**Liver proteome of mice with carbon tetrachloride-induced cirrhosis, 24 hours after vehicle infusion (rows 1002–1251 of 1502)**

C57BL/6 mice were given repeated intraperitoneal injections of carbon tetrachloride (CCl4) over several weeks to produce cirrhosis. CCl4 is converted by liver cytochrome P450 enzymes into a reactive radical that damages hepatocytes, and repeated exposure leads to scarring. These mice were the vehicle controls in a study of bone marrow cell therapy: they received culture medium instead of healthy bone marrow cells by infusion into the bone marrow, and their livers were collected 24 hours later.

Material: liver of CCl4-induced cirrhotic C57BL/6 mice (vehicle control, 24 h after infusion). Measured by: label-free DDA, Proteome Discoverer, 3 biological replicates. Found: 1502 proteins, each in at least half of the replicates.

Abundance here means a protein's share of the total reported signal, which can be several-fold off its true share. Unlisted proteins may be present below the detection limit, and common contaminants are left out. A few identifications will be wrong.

1002. Dpp3 Dipeptidyl peptidase 3 | 49 ppm
1003. Maoa Amine oxidase [flavin-containing] A | 49 ppm
1004. Hars1 Histidine--tRNA ligase, cytoplasmic | 49 ppm
1005. Cops3 COP9 signalosome complex subunit 3 | 49 ppm
1006. Papss2 Bifunctional 3'-phosphoadenosine 5'-phosphosulfate synthase 2 | 49 ppm
1007. Fcgr2 Low affinity immunoglobulin gamma Fc region receptor II | 48 ppm
1008. Nucb2 Nucleobindin-2 | 48 ppm
1009. Api5 Apoptosis inhibitor 5 | 48 ppm
1010. Ubr4 E3 ubiquitin-protein ligase UBR4 | 48 ppm
1011. Dnaja2 DnaJ homolog subfamily A member 2 | 48 ppm
1012. Napa Alpha-soluble NSF attachment protein | 48 ppm
1013. Myh4 Myosin-4 | 48 ppm
1014. Gstt2 Glutathione S-transferase theta-2 | 48 ppm
1015. Rps15 Small ribosomal subunit protein uS19 | 47 ppm
1016. Tnpo1 Transportin-1 | 47 ppm
1017. Dynll2 Dynein light chain 2, cytoplasmic | 47 ppm
1018. Myl2 Myosin regulatory light chain 2, ventricular/cardiac muscle isoform | 47 ppm
1019. Vat1 Synaptic vesicle membrane protein VAT-1 homolog | 46 ppm
1020. Kmo Kynurenine 3-monooxygenase | 46 ppm
1021. Ndufa6 NADH dehydrogenase [ubiquinone] 1 alpha subcomplex subunit 6 | 46 ppm
1022. Lypla2 Acyl-protein thioesterase 2 | 46 ppm
1023. Coro1c Coronin-1C | 46 ppm
1024. Cryl1 Lambda-crystallin homolog | 46 ppm
1025. Uggt1 UDP-glucose:glycoprotein glucosyltransferase 1 | 45 ppm
1026. Iqgap1 Ras GTPase-activating-like protein IQGAP1 | 45 ppm
1027. Capns1 Calpain small subunit 1 | 45 ppm
1028. Thrsp Thyroid hormone-inducible hepatic protein | 45 ppm
1029. Nop56 Nucleolar protein 56 | 45 ppm
1030. Ceacam1 Cell adhesion molecule CEACAM1 | 45 ppm
1031. Crip2 Cysteine-rich protein 2 | 44 ppm
1032. Retreg2 Reticulophagy regulator 2 | 44 ppm
1033. Psmc5 26S proteasome regulatory subunit 8 | 44 ppm
1034. Ece1 Endothelin-converting enzyme 1 | 44 ppm
1035. Psmd14 26S proteasome non-ATPase regulatory subunit 14 | 44 ppm
1036. Gchfr GTP cyclohydrolase 1 feedback regulatory protein | 44 ppm, seen in 2 of 3
1037. Mpc1 Mitochondrial pyruvate carrier 1 | 44 ppm
1038. Apoa2 Apolipoprotein A-II | 44 ppm
1039. Itpa Inosine triphosphate pyrophosphatase | 44 ppm
1040. Psmb3 Proteasome subunit beta type-3 | 44 ppm
1041. Apoc3 Apolipoprotein C-III | 43 ppm
1042. Cd34 Hematopoietic progenitor cell antigen CD34 | 43 ppm
1043. Tmem214 Transmembrane protein 214 | 43 ppm
1044. Cyp2c54 Cytochrome P450 2C54 | 43 ppm
1045. Lgals2 Galectin-2 | 43 ppm
1046. Mtx1 Metaxin-1 | 43 ppm
1047. Cstb Cystatin-B | 42 ppm, seen in 2 of 3
1048. Gltpd2 Glycolipid transfer protein domain-containing protein 2 | 42 ppm
1049. Upb1 Beta-ureidopropionase | 42 ppm
1050. Pex5 Peroxisomal targeting signal 1 receptor | 42 ppm
1051. Gckr Glucokinase regulatory protein | 42 ppm
1052. Elovl5 Very long chain fatty acid elongase 5 | 42 ppm
1053. Apob Apolipoprotein B-100 | 42 ppm
1054. Psmc3 26S proteasome regulatory subunit 6A | 42 ppm
1055. Arpc2 Actin-related protein 2/3 complex subunit 2 | 41 ppm
1056. Npc1 NPC intracellular cholesterol transporter 1 | 41 ppm
1057. Srp14 Signal recognition particle 14 kDa protein | 41 ppm
1058. Retsat All-trans-retinol 13,14-reductase | 41 ppm
1059. Dhfr Dihydrofolate reductase | 40 ppm
1060. Cd47 Leukocyte surface antigen CD47 | 40 ppm
1061. Ndufc2 NADH dehydrogenase [ubiquinone] 1 subunit C2 | 40 ppm
1062. Mb Myoglobin | 40 ppm
1063. Rab2a Ras-related protein Rab-2A | 40 ppm
1064. Hspg2 Basement membrane-specific heparan sulfate proteoglycan core protein | 40 ppm
1065. Ncstn Nicastrin | 40 ppm
1066. Myl9 Myosin regulatory light polypeptide 9 | 39 ppm, seen in 2 of 3
1067. Pcbp2 Poly(rC)-binding protein 2 | 38 ppm
1068. Sfxn2 Sideroflexin-2 | 38 ppm
1069. S100a11 Protein S100-A11 | 38 ppm
1070. Flna Filamin-A | 38 ppm
1071. Rpl37a Large ribosomal subunit protein eL43 | 38 ppm
1072. Eif5 Eukaryotic translation initiation factor 5 | 38 ppm
1073. Lipa Lysosomal acid lipase/cholesteryl ester hydrolase | 38 ppm
1074. Lpp Lipoma-preferred partner homolog | 38 ppm
1075. Eif3j2 Eukaryotic translation initiation factor 3 subunit J-B | 38 ppm
1076. Sf3b1 Splicing factor 3B subunit 1 | 37 ppm
1077. Gng5 Guanine nucleotide-binding protein G(I)/G(S)/G(O) subunit gamma-5 | 37 ppm
1078. Chmp1b1 Charged multivesicular body protein 1B1 | 36 ppm
1079. Fcgrt IgG receptor FcRn large subunit p51 | 36 ppm
1080. Slc2a2 Solute carrier family 2, facilitated glucose transporter member 2 | 36 ppm
1081. Hexb Beta-hexosaminidase subunit beta | 36 ppm
1082. Ctsa Lysosomal protective protein | 36 ppm
1083. Umps Uridine 5'-monophosphate synthase | 36 ppm
1084. Slc10a1 Hepatic sodium/bile acid cotransporter | 36 ppm
1085. Ldb3 LIM domain-binding protein 3 | 35 ppm
1086. Atp5f1e ATP synthase F(1) complex subunit epsilon, mitochondrial | 35 ppm
1087. Ppm1b Protein phosphatase 1B | 35 ppm
1088. Dpp7 Dipeptidyl peptidase 2 | 35 ppm
1089. Rdh16 Retinol dehydrogenase 16 | 35 ppm
1090. Fus RNA-binding protein FUS | 35 ppm
1091. Ak1 Adenylate kinase isoenzyme 1 | 35 ppm
1092. Col1a1 Collagen alpha-1(I) chain | 34 ppm, seen in 2 of 3
1093. Arpc3 Actin-related protein 2/3 complex subunit 3 | 34 ppm
1094. Hsd3b3 3 beta-hydroxysteroid dehydrogenase/Delta 5-->4-isomerase type 3 | 34 ppm
1095. Syncrip Heterogeneous nuclear ribonucleoprotein Q | 34 ppm
1096. Eppk1 Epiplakin | 34 ppm
1097. Cacybp Calcyclin-binding protein | 34 ppm
1098. Tmem135 Transmembrane protein 135 | 34 ppm
1099. Nsdhl Sterol-4-alpha-carboxylate 3-dehydrogenase, decarboxylating | 34 ppm
1100. Oplah 5-oxoprolinase | 34 ppm
1101. Hprt1 Hypoxanthine-guanine phosphoribosyltransferase | 33 ppm
1102. Eif3m Eukaryotic translation initiation factor 3 subunit M | 33 ppm
1103. Cyrib CYFIP-related Rac1 interactor B | 33 ppm
1104. Serping1 Plasma protease C1 inhibitor | 33 ppm
1105. Hgs Hepatocyte growth factor-regulated tyrosine kinase substrate | 33 ppm, seen in 2 of 3
1106. Ccdc93 Coiled-coil domain-containing protein 93 | 33 ppm
1107. Sh3bgrl Adapter Sh3bgrl | 33 ppm
1108. Lrpap1 Alpha-2-macroglobulin receptor-associated protein | 33 ppm
1109. Eif3a Eukaryotic translation initiation factor 3 subunit A | 33 ppm
1110. Adhfe1 Hydroxyacid-oxoacid transhydrogenase, mitochondrial | 33 ppm
1111. Mtx2 Metaxin-2 | 33 ppm
1112. Icam1 Intercellular adhesion molecule 1 | 33 ppm
1113. Nfu1 NFU1 iron-sulfur cluster scaffold homolog, mitochondrial | 33 ppm
1114. S100a9 Protein S100-A9 | 33 ppm
1115. Arpc5l Actin-related protein 2/3 complex subunit 5-like protein | 32 ppm
1116. Serpina6 Corticosteroid-binding globulin | 32 ppm
1117. Lgals4 Galectin-4 | 32 ppm, seen in 2 of 3
1118. Psmc1 26S proteasome regulatory subunit 4 | 32 ppm
1119. Coq7 NADPH-dependent 3-demethoxyubiquinone 3-hydroxylase, mitochondrial | 32 ppm
1120. Pam16 Mitochondrial import inner membrane translocase subunit TIM16 | 32 ppm
1121. Stx12 Syntaxin-12 | 32 ppm
1122. Rtn4 Reticulon-4 | 32 ppm
1123. Tbca Tubulin-specific chaperone A | 32 ppm
1124. Fam162a Protein FAM162A | 32 ppm
1125. Cux1 Protein CASP | 32 ppm
1126. Ran GTP-binding nuclear protein Ran | 31 ppm
1127. Clpp ATP-dependent Clp protease proteolytic subunit, mitochondrial | 31 ppm
1128. Micos13 MICOS complex subunit MIC13 | 31 ppm
1129. Timm50 Mitochondrial import inner membrane translocase subunit TIM50 | 31 ppm
1130. Rtn3 Reticulon-3 | 31 ppm
1131. Naxd ATP-dependent (S)-NAD(P)H-hydrate dehydratase | 31 ppm
1132. Pdia2 Protein disulfide-isomerase A2 | 31 ppm, seen in 2 of 3
1133. Aldoc Fructose-bisphosphate aldolase C | 31 ppm
1134. Anxa3 Annexin A3 | 31 ppm
1135. Hmgcs1 Hydroxymethylglutaryl-CoA synthase, cytoplasmic | 31 ppm
1136. Atl3 Atlastin-3 | 31 ppm
1137. Rab11b Ras-related protein Rab-11B | 30 ppm
1138. Psmb4 Proteasome subunit beta type-4 | 30 ppm
1139. Matr3 Matrin-3 | 30 ppm
1140. Impa1 Inositol monophosphatase 1 | 30 ppm
1141. Timm9 Mitochondrial import inner membrane translocase subunit Tim9 | 30 ppm
1142. Rmnd5a E3 ubiquitin-protein ligase RMND5A | 30 ppm
1143. Asah1 Acid ceramidase | 30 ppm
1144. Ociad2 OCIA domain-containing protein 2 | 30 ppm
1145. Arcn1 Coatomer subunit delta | 30 ppm
1146. Ogn Mimecan | 30 ppm
1147. Naca Nascent polypeptide-associated complex subunit alpha, muscle-specific form | 30 ppm
1148. Dera Deoxyribose-phosphate aldolase | 30 ppm
1149. Plpbp Pyridoxal phosphate homeostasis protein | 30 ppm
1150. Fads2 Acyl-CoA 6-desaturase | 30 ppm
1151. Fis1 Mitochondrial fission 1 protein | 29 ppm
1152. Aspg 60 kDa lysophospholipase | 29 ppm
1153. Fggy FGGY carbohydrate kinase domain-containing protein | 29 ppm
1154. Rnaset2a Ribonuclease T2-A | 29 ppm
1155. Mmab Corrinoid adenosyltransferase MMAB | 29 ppm
1156. Tmed2 Transmembrane emp24 domain-containing protein 2 | 29 ppm
1157. Pml Protein PML | 29 ppm
1158. Abcb11 Bile salt export pump | 29 ppm
1159. Atp6v1g1 V-type proton ATPase subunit G 1 | 29 ppm
1160. Tmbim6 Bax inhibitor 1 | 29 ppm
1161. Ahsg Alpha-2-HS-glycoprotein | 29 ppm
1162. Cd38 ADP-ribosyl cyclase/cyclic ADP-ribose hydrolase 1 | 29 ppm
1163. Ndufa11 NADH dehydrogenase [ubiquinone] 1 alpha subcomplex subunit 11 | 29 ppm
1164. Stard5 StAR-related lipid transfer protein 5 | 29 ppm
1165. Gpd2 Glycerol-3-phosphate dehydrogenase, mitochondrial | 29 ppm
1166. Dnm1l Dynamin-1-like protein | 28 ppm
1167. Ewsr1 RNA-binding protein EWS | 28 ppm
1168. Sumo2 Small ubiquitin-related modifier 2 | 28 ppm, seen in 2 of 3
1169. Ipo7 Importin-7 | 28 ppm
1170. Ikbkg NF-kappa-B essential modulator | 28 ppm
1171. Pef1 Peflin | 28 ppm
1172. Banf1 Barrier-to-autointegration factor | 28 ppm
1173. Pdia5 Protein disulfide-isomerase A5 | 28 ppm
1174. Fxyd1 Phospholemman | 28 ppm
1175. Lta4h Leukotriene A-4 hydrolase | 27 ppm
1176. Rac1 Ras-related C3 botulinum toxin substrate 1 | 27 ppm
1177. Nap1l1 Nucleosome assembly protein 1-like 1 | 27 ppm
1178. Xpo1 Exportin-1 | 27 ppm
1179. Ppcs Phosphopantothenate--cysteine ligase | 27 ppm
1180. Surf4 Surfeit locus protein 4 | 27 ppm
1181. Cbr4 3-oxoacyl-[acyl-carrier-protein] reductase | 27 ppm
1182. Tpd52 Tumor protein D52 | 26 ppm
1183. Cyp2j5 Cytochrome P450 2J5 | 26 ppm
1184. Angptl3 Angiopoietin-related protein 3 | 26 ppm
1185. Opa1 Dynamin-like GTPase OPA1, mitochondrial | 26 ppm
1186. Adi1 Acireductone dioxygenase | 26 ppm
1187. Glb1 Beta-galactosidase | 26 ppm
1188. Myh8 Myosin-8 | 25 ppm
1189. Ptpa Serine/threonine-protein phosphatase 2A activator | 25 ppm
1190. Gnb1 Guanine nucleotide-binding protein G(I)/G(S)/G(T) subunit beta-1 | 25 ppm
1191. Apoh Beta-2-glycoprotein 1 | 25 ppm
1192. Adss2 Adenylosuccinate synthetase isozyme 2 | 25 ppm
1193. Gpam Glycerol-3-phosphate acyltransferase 1, mitochondrial | 25 ppm
1194. Dpep1 Dipeptidase 1 | 25 ppm
1195. Mat2a S-adenosylmethionine synthase isoform type-2 | 25 ppm
1196. Pfdn6 Prefoldin subunit 6 | 25 ppm
1197. Ido2 Indoleamine 2,3-dioxygenase 2 | 25 ppm
1198. Cygb Cytoglobin | 25 ppm
1199. H2-K1 H-2 class I histocompatibility antigen, K-B alpha chain | 25 ppm
1200. Creld2 Protein disulfide isomerase Creld2 | 24 ppm
1201. Usp5 Ubiquitin carboxyl-terminal hydrolase 5 | 24 ppm
1202. Apoc4 Apolipoprotein C-IV | 24 ppm
1203. Psmd7 26S proteasome non-ATPase regulatory subunit 7 | 24 ppm
1204. Blmh Bleomycin hydrolase | 24 ppm
1205. Acy1 Aminoacylase-1 | 24 ppm
1206. Hnrnpab Heterogeneous nuclear ribonucleoprotein A/B | 24 ppm
1207. Ddx39b Spliceosome RNA helicase Ddx39b | 24 ppm
1208. Actr2 Actin-related protein 2 | 24 ppm
1209. Urod Uroporphyrinogen decarboxylase | 23 ppm
1210. Pex11g Peroxisomal membrane protein 11C | 23 ppm
1211. Aldh16a1 Aldehyde dehydrogenase family 16 member A1 | 23 ppm
1212. Ptma Prothymosin alpha | 23 ppm
1213. Pgp Glycerol-3-phosphate phosphatase | 23 ppm
1214. Fkbp4 Peptidyl-prolyl cis-trans isomerase FKBP4 | 23 ppm
1215. Pacsin3 Protein kinase C and casein kinase II substrate protein 3 | 23 ppm
1216. Itga5 Integrin alpha-5 | 23 ppm
1217. Ppa2 Inorganic pyrophosphatase 2, mitochondrial | 23 ppm
1218. Lasp1 LIM and SH3 domain protein 1 | 23 ppm, seen in 2 of 3
1219. Cdh2 Cadherin-2 | 23 ppm
1220. Mccc1 Methylcrotonoyl-CoA carboxylase subunit alpha, mitochondrial | 23 ppm, seen in 2 of 3
1221. Hmgn5 High mobility group nucleosome-binding domain-containing protein 5 | 23 ppm
1222. Cops2 COP9 signalosome complex subunit 2 | 22 ppm
1223. Cyp2d11 Cytochrome P450 2D11 | 22 ppm
1224. Glrx Glutaredoxin-1 | 22 ppm
1225. Acp1 Low molecular weight phosphotyrosine protein phosphatase | 22 ppm
1226. Arpc1b Actin-related protein 2/3 complex subunit 1B | 22 ppm
1227. Rmdn2 Regulator of microtubule dynamics protein 2 | 22 ppm
1228. Dag1 Dystroglycan 1 | 22 ppm
1229. Nit1 Deaminated glutathione amidase | 22 ppm
1230. Sephs1 Selenide, water dikinase 1 | 22 ppm
1231. Atp6v0d1 V-type proton ATPase subunit d 1 | 22 ppm
1232. Eif3c Eukaryotic translation initiation factor 3 subunit C | 22 ppm
1233. Mtdh Protein LYRIC | 22 ppm, seen in 2 of 3
1234. Farsa Phenylalanine--tRNA ligase alpha subunit | 22 ppm, seen in 2 of 3
1235. Ndufs4 NADH dehydrogenase [ubiquinone] iron-sulfur protein 4, mitochondrial | 22 ppm
1236. Rps24 Small ribosomal subunit protein eS24 | 21 ppm
1237. C1qbp Complement component 1 Q subcomponent-binding protein, mitochondrial | 21 ppm
1238. Stat1 Signal transducer and activator of transcription 1 | 21 ppm
1239. Ighm Immunoglobulin heavy constant mu | 21 ppm
1240. Cdk5rap3 CDK5 regulatory subunit-associated protein 3 | 21 ppm
1241. Snap23 Synaptosomal-associated protein 23 | 21 ppm
1242. Cpox Oxygen-dependent coproporphyrinogen-III oxidase, mitochondrial | 21 ppm
1243. Serpinf2 Alpha-2-antiplasmin | 21 ppm
1244. Ssbp1 Single-stranded DNA-binding protein, mitochondrial | 20 ppm
1245. Arpc4 Actin-related protein 2/3 complex subunit 4 | 20 ppm
1246. Rab5c Ras-related protein Rab-5C | 20 ppm
1247. Psmd1 26S proteasome non-ATPase regulatory subunit 1 | 20 ppm
1248. Bola1 BolA-like protein 1 | 20 ppm
1249. Gps1 COP9 signalosome complex subunit 1 | 20 ppm
1250. Rab1b Ras-related protein Rab-1B | 20 ppm
1251. Hnmt Histamine N-methyltransferase | 20 ppm